== Endosome/lysosome-associated apoptosis and autophagy regulator 1 (Elapor1), Mus musculus [A2AFS3] ==

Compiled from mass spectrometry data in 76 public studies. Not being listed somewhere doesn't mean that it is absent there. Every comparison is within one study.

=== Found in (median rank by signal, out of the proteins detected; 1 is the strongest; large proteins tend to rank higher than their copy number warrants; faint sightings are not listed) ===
• alveolar type 2 cells — no. 560 of 3700 (1 study)
• round spermatids — no. 820 of 6100 (2 studies, 750 to 890)
• colon epithelium (Mus musculus with Citrobacter rodentium) — no. 880 of 6300 (1 study)
• Paneth cells (Mus musculus with Salmonella enterica) — no. 810 of 4600 (1 study)
• Paneth cells — no. 850 of 4600 (1 study)
• pancreatic islets — no. 1000 of 5900 (5 studies, 700 to 1400)
• colon epithelial cells — no. 1100 of 5800 (4 studies, 730 to 1700)
• MIN6 cells — no. 1100 of 5600 (2 studies, 820 to 1300)
• intestinal epithelial cells — no. 1300 of 7300 (1 study)
• pancreas — no. 1400 of 7400 (2 studies, 1300 to 1500)
• proximal colon — no. 1300 of 5900 (1 study)
• pancreatic epithelial cells — no. 1400 of 5400 (1 study)
• testis — no. 1500 of 5500 (4 studies, 1100 to 1800)
• intestinal crypts — no. 1300 of 3800 (2 studies, 1200 to 1500)
• forebrain excitatory neurons — no. 1600 of 4700 (1 study)
• small intestine epithelium — no. 1700 of 4900 (1 study)
• distal colon — no. 1900 of 6000 (1 study)
• sublingual gland — no. 1500 of 3900 (1 study)
• large intestine — no. 2100 of 7300 (1 study)
• submandibular gland — no. 1700 of 3900 (1 study)
• colon — no. 2000 of 5500 (6 studies, 1600 to 3800)
• stomach — no. 2700 of 7700 (3 studies, 2500 to 5100)
• ileum — no. 2400 of 6100 (1 study)
• intestine — no. 2500 of 5300 (2 studies, 1700 to 3400)
• NSC-34 cells — no. 2800 of 6300 (1 study)
• prostate — no. 2000 of 3100 (2 studies, 1800 to 2200)
• lung — no. 3400 of 7400 (8 studies, middle half 3200 to 4000)
• striatum — no. 3700 of 8800 (1 study)
• small intestine — no. 3300 of 6900 (1 study)
• cecum — no. 2700 of 4200 (1 study)
• gastric epithelial cells — no. 2900 of 4400 (1 study)
• cortical neurons — no. 4200 of 8600 (1 study)
• colon (Mus musculus with Citrobacter rodentium) — no. 3200 of 4700 (1 study)
• jejunum — no. 4000 of 7600 (2 studies, 2100 to 5900)
• cortex — no. 3900 of 6700 (1 study)
• hippocampus — no. 4100 of 6800 (3 studies, 2200 to 5900)
• prefrontal cortex — no. 3900 of 6200 (1 study)
• cerebral cortex — no. 5400 of 8600 (1 study)
• brain — no. 5200 of 7600 (4 studies, 4400 to 5700)
• primary neurons — no. 6000 of 9200 (1 study)

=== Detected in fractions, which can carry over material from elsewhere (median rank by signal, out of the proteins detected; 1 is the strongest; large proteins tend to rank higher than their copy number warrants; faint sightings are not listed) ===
• testis, extracellular vesicles — no. 44 of 500 (1 study)
• lung, extracellular vesicles — no. 250 of 2600 (1 study)
• lung, integral membranes — no. 650 of 2200 (1 study)

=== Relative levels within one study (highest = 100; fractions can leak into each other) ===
• large intestine 100, stomach 81, lung 55, brain 35

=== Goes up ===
• EpCAM+ colonic epithelial cells sorted from distal colon of C57BL/6 mice; C. rodentium-attached vs non-attached cells, CRM12 infection at 6 dpi: 1.3x (n=3)
• mitochondria isolated from liver of adult C3H/HeJ mice; DEN-induced tumor vs saline-treated liver: 2.8x (n=8)
• mitochondria isolated from liver of adult C3H/HeJ mice; DEN-induced tumor vs nontumor tissue of DEN-treated mice: 2.2x (n=9)
• livers of adult female mice after 24 h fasting; hepatocyte Tsc1 knockout vs wild type: 1.3x (n=4)
• livers of adult female mice after 24 h fasting; hepatocyte Tsc1 knockout with RagA GTP vs wild type: 2.2x (n=4)
• cytoplasmic fraction of livers from 3-month-old C57BL/6 mice; hepatocyte-specific Atg7 knockout vs control: 3.2x
• sorted male germ cells from mouse testis; round spermatids vs late diplotene spermatocytes: 1.6x (n=3)
• sorted male germ cells from mouse testis; zygotene vs leptotene spermatocytes: 15x (n=3)
• sorted male germ cells from mouse testis; early diplotene vs late pachytene spermatocytes: 2.4x (n=3)

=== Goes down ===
• isolated colonic epithelial cells of mice; Citrobacter rodentium infection (14 days) vs uninfected, in epithelial Dhps-deleted mice: 3.4x (n=3)
• isolated colonic epithelial cells of mice; epithelial Dhps deletion vs floxed control, both infected with Citrobacter rodentium: 5.7x (n=3)
• in vitro activated cytotoxic T lymphocytes from mouse, maintained in IL-2; Usp30 knockout vs wild type, IL-2 maintained: 3.7x (n=4)
• in vitro activated cytotoxic T lymphocytes from mouse, maintained in IL-2; Usp30 knockout vs wild type, both restimulated with anti-CD3 for 4.5 h: 6.1x (n=4)
• in vitro activated cytotoxic T lymphocytes from mouse, maintained in IL-2; Usp30 knockout vs wild type, both restimulated with anti-CD3 for 4.5 h plus cycloheximide: 4x (n=4)
• lung of adult C57BL/6J mice; bleomycin (21 days) vs PBS, in wild type: 1.5x (n=3)
• pancreas of mice; cerulein-induced acute pancreatitis vs sham: 1.7x (n=6)
• testes of adult mice; Mov10l1 conditional knockout vs littermate control: 2x (n=5)
• testis of six-week-old male C57 mice; NHWD870 (4 mg/kg, 3 weeks) vs untreated: 1.4x (n=3)

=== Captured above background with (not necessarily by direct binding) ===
• BioID streptavidin pull-downs from cultured mouse cortical neurons; TGOLN BioID pull-down vs luciferase BioID control: 3x (n=3)
• anti-inceptor immunoprecipitates from testis of adult wild-type mice vs anti-IgG isotype control immunoprecipitates from testis of adult wild-type mice; inceptor antibody IP vs isotype control IP: 9.4x (n=6)

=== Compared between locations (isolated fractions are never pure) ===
• Mus musculus; distal vs proximal colon epithelium: quantified only in proximal colon (n=4)
• Mus musculus; villi vs crypts, both pair-fed: 2.1x lower (n=7)
• Mus musculus; Lgr5-high cells vs Lgr5-low cells: 1.7x higher (n=12)